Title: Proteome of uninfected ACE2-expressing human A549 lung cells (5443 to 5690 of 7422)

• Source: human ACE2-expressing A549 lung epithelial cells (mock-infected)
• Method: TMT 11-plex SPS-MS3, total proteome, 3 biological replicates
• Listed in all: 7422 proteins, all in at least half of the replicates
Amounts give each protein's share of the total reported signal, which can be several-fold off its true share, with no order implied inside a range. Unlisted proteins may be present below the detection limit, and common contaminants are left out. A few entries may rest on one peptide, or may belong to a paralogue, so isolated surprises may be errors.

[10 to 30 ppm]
ABL1 (Tyrosine-protein kinase ABL1); ACAD10 (Acyl-CoA dehydrogenase family member 10); AJUBA (LIM domain-containing protein ajuba); ALG13 (UDP-N-acetylglucosamine transferase subunit ALG13); AMPD3 (AMP deaminase 3); ANAPC13 (Anaphase-promoting complex subunit 13); ANAPC16 (Anaphase-promoting complex subunit 16); ANAPC4 (Anaphase-promoting complex subunit 4); ANKS1A (Ankyrin repeat and SAM domain-containing protein 1A); ANKS3 (Ankyrin repeat and SAM domain-containing protein 3); ARB2A (Cotranscriptional regulator ARB2A); ARHGAP28 (Rho GTPase-activating protein 28); ARL15 (ADP-ribosylation factor-like protein 15); ARL6 (ADP-ribosylation factor-like protein 6); ASF1A (Histone chaperone ASF1A); ATF2 (Cyclic AMP-dependent transcription factor ATF-2); ATXN1L (Ataxin-1-like); B3GAT3 (Galactosylgalactosylxylosylprotein 3-beta-glucuronosyltransferase 3); BBLN (Bublin coiled-coil protein); BBS9 (Protein PTHB1); BCS1L (Mitochondrial chaperone BCS1); BLTP3A (Bridge-like lipid transfer protein family member 3A).
C19orf25 (UPF0449 protein C19orf25); C1GALT1C1 (C1GALT1-specific chaperone 1); C1orf122 (Uncharacterized protein C1orf122); C1orf198 (Uncharacterized protein C1orf198); C1S (Complement C1s subcomponent); CACNG6 (Voltage-dependent calcium channel gamma-6 subunit); CACUL1 (CDK2-associated and cullin domain-containing protein 1); CAMKMT (Calmodulin-lysine N-methyltransferase); CARD10 (Caspase recruitment domain-containing protein 10); CCDC110 (Coiled-coil domain-containing protein 110); CCDC141 (Coiled-coil domain-containing protein 141); CCDC167 (Coiled-coil domain-containing protein 167); CDC42EP3 (Cdc42 effector protein 3); CDK16 (Cyclin-dependent kinase 16); CDK3 (Cyclin-dependent kinase 3); CDK5RAP1 (Mitochondrial tRNA methylthiotransferase CDK5RAP1); CENPK (Centromere protein K); CEP112 (Centrosomal protein of 112 kDa); CEP44 (Centrosomal protein of 44 kDa); CEP89 (Centrosomal protein of 89 kDa); CFAP65 (Cilia- and flagella-associated protein 65); CFAP97 (Cilia- and flagella-associated protein 97).
CHEK1 (Serine/threonine-protein kinase Chk1); CHGB (Secretogranin-1); CHUK (Inhibitor of nuclear factor kappa-B kinase subunit alpha); CLDND1 (Claudin domain-containing protein 1); COL7A1 (Collagen alpha-1(VII) chain); CPS1 (Carbamoyl-phosphate synthase [ammonia], mitochondrial); CRELD2 (Protein disulfide isomerase CRELD2); CRYBG2 (Beta/gamma crystallin domain-containing protein 2); CYP1B1 (Cytochrome P450 1B1); DAD1 (Dolichyl-diphosphooligosaccharide--protein glycosyltransferase subunit DAD1); DAXX (Death domain-associated protein 6); DAZAP2 (DAZ-associated protein 2); DCAF6 (DDB1- and CUL4-associated factor 6); DCUN1D4 (DCN1-like protein 4); DENND11 (DENN domain-containing protein 11); DERPC (Decreased expression in renal and prostate cancer protein); DHX32 (Putative pre-mRNA-splicing factor ATP-dependent RNA helicase DHX32); DMXL1 (DmX-like protein 1); DPP4 (Dipeptidyl peptidase 4); DPY19L1 (Protein C-mannosyl-transferase DPY19L1); DVL3 (Segment polarity protein dishevelled homolog DVL-3); EDRF1 (Erythroid differentiation-related factor 1).
EEPD1 (Endonuclease/exonuclease/phosphatase family domain-containing protein 1); ELP5 (Elongator complex protein 5); EPB41L5 (Band 4.1-like protein 5); EPG5 (Ectopic P granules protein 5 homolog); ERCC4 (DNA repair endonuclease XPF); ESS2 (Splicing factor ESS-2 homolog); EXOG (Nuclease EXOG, mitochondrial); FAM117B (Protein FAM117B); FOSL2 (Fos-related antigen 2); FOXO3 (Forkhead box protein O3); FPGS (Folylpolyglutamate synthase, mitochondrial); GCFC2 (Intron Large complex component GCFC2); GGACT (Gamma-glutamylaminecyclotransferase); GMEB1 (Glucocorticoid modulatory element-binding protein 1); GPALPP1 (GPALPP motifs-containing protein 1); GPNMB (Transmembrane glycoprotein NMB); GSTM3 (Glutathione S-transferase Mu 3); GUK1 (Guanylate kinase); HAUS3 (HAUS augmin-like complex subunit 3); HAUS6 (HAUS augmin-like complex subunit 6); HERC1 (Probable E3 ubiquitin-protein ligase HERC1); HIRA (Protein HIRA).
HMGXB4 (HMG domain-containing protein 4); HPS5 (BLOC-2 complex member HPS5); IFI30 (Gamma-interferon-inducible lysosomal thiol reductase); IFT80 (Intraflagellar transport protein 80 homolog); INCENP (Inner centromere protein); INSR (Insulin receptor); IPO13 (Importin-13); JTB (Protein JTB); KANSL3 (KAT8 regulatory NSL complex subunit 3); KCTD9 (BTB/POZ domain-containing protein KCTD9); KIAA2013 (Uncharacterized protein KIAA2013); KIF13A (Kinesin-like protein KIF13A); KIF1A (Kinesin-like protein KIF1A); LAMTOR4 (Ragulator complex protein LAMTOR4); LENG9 (Leukocyte receptor cluster member 9); LIAT1 (Protein LIAT1); LIPA (Lysosomal acid lipase/cholesteryl ester hydrolase); LRP8 (Low-density lipoprotein receptor-related protein 8); LRRC14 (Leucine-rich repeat-containing protein 14); MAN2B1 (Lysosomal alpha-mannosidase); MARS2 (Methionine--tRNA ligase, mitochondrial); MEGF9 (Multiple epidermal growth factor-like domains protein 9).
METTL26 (Methyltransferase-like 26); METTL5 (rRNA N(6)-adenosine-methyltransferase METTL5); MGA (MAX gene-associated protein); MGAT2 (Alpha-1,6-mannosyl-glycoprotein 2-beta-N-acetylglucosaminyltransferase); MOCOS (Molybdenum cofactor sulfurase); MOCS2 (Molybdopterin synthase catalytic subunit); MPP1 (55 kDa erythrocyte membrane protein); MRPS18C (Small ribosomal subunit protein bS18m); MTSS2 (Protein MTSS 2); MUC1 (Mucin-1); NAB1 (NGFI-A-binding protein 1); NAXD (ATP-dependent (S)-NAD(P)H-hydrate dehydratase); NDRG4 (Protein NDRG4); NECAP1 (Adaptin ear-binding coat-associated protein 1); NFAT5 (Nuclear factor of activated T-cells 5); NHEJ1 (Non-homologous end-joining factor 1); NRG1 (Pro-neuregulin-1, membrane-bound isoform); NSD3 (Histone-lysine N-methyltransferase NSD3); NUDT2 (Bis(5'-nucleosyl)-tetraphosphatase [asymmetrical]); OBSL1 (Obscurin-like protein 1); ODC1 (Ornithine decarboxylase); OSBPL5 (Oxysterol-binding protein-related protein 5).
OSGEPL1 (tRNA N6-adenosine threonylcarbamoyltransferase, mitochondrial); OXNAD1 (Oxidoreductase NAD-binding domain-containing protein 1); PACS2 (Phosphofurin acidic cluster sorting protein 2); PARD6B (Partitioning defective 6 homolog beta); PARL (Presenilin-associated rhomboid-like protein, mitochondrial); PCGF2 (Polycomb group RING finger protein 2); PDSS2 (All trans-polyprenyl-diphosphate synthase PDSS2); PHF20L1 (PHD finger protein 20-like protein 1); PIEZO1 (Piezo-type mechanosensitive ion channel component 1); PLEKHB2 (Pleckstrin homology domain-containing family B member 2); PLEKHF2 (Pleckstrin homology domain-containing family F member 2); PLGRKT (Plasminogen receptor (KT)); PLXNA1 (Plexin-A1); PLXNB1 (Plexin-B1); PNPLA4 (Patatin-like phospholipase domain-containing protein 4); POGK (Pogo transposable element with KRAB domain); POGLUT2 (Protein O-glucosyltransferase 2); POLR2K (DNA-directed RNA polymerases I, II, and III subunit RPABC4); PPP1R14B (Protein phosphatase 1 regulatory subunit 14B); PPP1R37 (Protein phosphatase 1 regulatory subunit 37); PPP2R2D (Serine/threonine-protein phosphatase 2A 55 kDa regulatory subunit B delta isoform); PPP3CC (Serine/threonine-protein phosphatase 2B catalytic subunit gamma isoform).
PRAF2 (PRA1 family protein 2); PRPF18 (Pre-mRNA-splicing factor 18); PRTFDC1 (Phosphoribosyltransferase domain-containing protein 1); PTP4A2 (Protein tyrosine phosphatase type IVA 2); PTRH1 (Peptidyl-tRNA hydrolase); QRSL1 (Glutamyl-tRNA(Gln) amidotransferase subunit A, mitochondrial); QTRT1 (Queuine tRNA-ribosyltransferase catalytic subunit 1); RAB11FIP2 (Rab11 family-interacting protein 2); RAB24 (Ras-related protein Rab-24); RABAC1 (Prenylated Rab acceptor protein 1); RABGAP1L (Rab GTPase-activating protein 1-like); RAD51C (DNA repair protein RAD51 homolog 3); RALGAPB (Ral GTPase-activating protein subunit beta); RALGPS2 (Ras-specific guanine nucleotide-releasing factor RalGPS2); RANBP9 (Ran-binding protein 9); RASSF7 (Ras association domain-containing protein 7); RASSF8 (Ras association domain-containing protein 8); RBL2 (Retinoblastoma-like protein 2); RBM7 (RNA-binding protein 7); REST (RE1-silencing transcription factor); RNASEH1 (Ribonuclease H1); RNASEH2C (Ribonuclease H2 subunit C).
RNF126 (E3 ubiquitin-protein ligase RNF126); RNF170 (E3 ubiquitin-protein ligase RNF170); RNF175 (RING finger protein 175); RPP25L (Ribonuclease P protein subunit p25-like protein); RPS6KA5 (Ribosomal protein S6 kinase alpha-5); RSBN1L (Lysine-specific demethylase RSBN1L); SARM1 (NAD(+) hydrolase SARM1); SDHAF2 (Succinate dehydrogenase assembly factor 2, mitochondrial); SEC61G (Protein transport protein Sec61 subunit gamma); SEMA3C (Semaphorin-3C); SEPTIN6 (Septin-6); SERINC3 (Serine incorporator 3); SERPINE2 (Glia-derived nexin); SFT2D2 (Vesicle transport protein SFT2B); SFXN2 (Sideroflexin-2); SH3D19 (SH3 domain-containing protein 19); SIGMAR1 (Sigma non-opioid intracellular receptor 1); SKA3 (Spindle and kinetochore-associated protein 3); SLC12A6 (Solute carrier family 12 member 6); SLC7A1 (High affinity cationic amino acid transporter 1); SLC7A8 (Large neutral amino acids transporter small subunit 2); SLCO3A1 (Solute carrier organic anion transporter family member 3A1).
SMURF1 (E3 ubiquitin-protein ligase SMURF1); SPATA31D3 (Spermatogenesis-associated protein 31D3); SPC24 (Kinetochore protein Spc24); SPP1 (Osteopontin); SREK1IP1 (Protein SREK1IP1); SRRM4 (Serine/arginine repetitive matrix protein 4); ST7 (Suppressor of tumorigenicity 7 protein); STARD3NL (STARD3 N-terminal-like protein); STX16 (Syntaxin-16); SUPT20H (Transcription factor SPT20 homolog); TAF3 (Transcription initiation factor TFIID subunit 3); TAOK2 (Serine/threonine-protein kinase TAO2); TBP (TATA-box-binding protein); TCIRG1 (V-type proton ATPase 116 kDa subunit a 3); THTPA (Thiamine-triphosphatase); TLCD4 (TLC domain-containing protein 4); TLE1 (Transducin-like enhancer protein 1); TMEM176B (Transmembrane protein 176B); TMEM179B (Transmembrane protein 179B); TMEM87A (Transmembrane protein 87A); TNIP2 (TNFAIP3-interacting protein 2); TONSL (Tonsoku-like protein).
TOP3B (DNA topoisomerase 3-beta-1); TREX1 (Three-prime repair exonuclease 1); TRIO (Triple functional domain protein); TRMT1 (tRNA (guanine(26)-N(2))-dimethyltransferase); TRPM4 (Transient receptor potential cation channel subfamily M member 4); TSEN54 (tRNA-splicing endonuclease subunit Sen54); TSPO (Translocator protein); TSPYL2 (Testis-specific Y-encoded-like protein 2); TTC14 (Tetratricopeptide repeat protein 14); TTF1 (Transcription termination factor 1); TUBGCP5 (Gamma-tubulin complex component 5); UBL7 (Ubiquitin-like protein 7); UBR1 (E3 ubiquitin-protein ligase UBR1); UCKL1 (Uridine-cytidine kinase-like 1); UGGT2 (UDP-glucose:glycoprotein glucosyltransferase 2); VPS37B (Vacuolar protein sorting-associated protein 37B); VPS39 (Vam6/Vps39-like protein); WAC (WW domain-containing adapter protein with coiled-coil); WASHC2C (WASH complex subunit 2C); WDR54 (WD repeat-containing protein 54); WDR91 (WD repeat-containing protein 91); ZCCHC17 (Zinc finger CCHC domain-containing protein 17).
ZDHHC17 (Palmitoyltransferase ZDHHC17); ZFAND5 (AN1-type zinc finger protein 5); ZNF148 (Zinc finger protein 148); ZNF507 (Zinc finger protein 507); ZNF668 (Zinc finger protein 668); ZNHIT2 (Zinc finger HIT domain-containing protein 2).